**XP_020947410.1 protein phosphatase 1 regulatory subunit 1A, Sus scrofa**

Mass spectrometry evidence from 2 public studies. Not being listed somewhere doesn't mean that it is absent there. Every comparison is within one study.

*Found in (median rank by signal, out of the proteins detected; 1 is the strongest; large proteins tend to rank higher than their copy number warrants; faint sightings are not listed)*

- skeletal muscle	#650 of 1400 (1 study)
- triceps brachii muscle	#660 of 950 (1 study)

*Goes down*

- DMD exon 52 deletion vs wild type, 4 months old, in skeletal muscle of domestic pigs: 1.6× (n=4)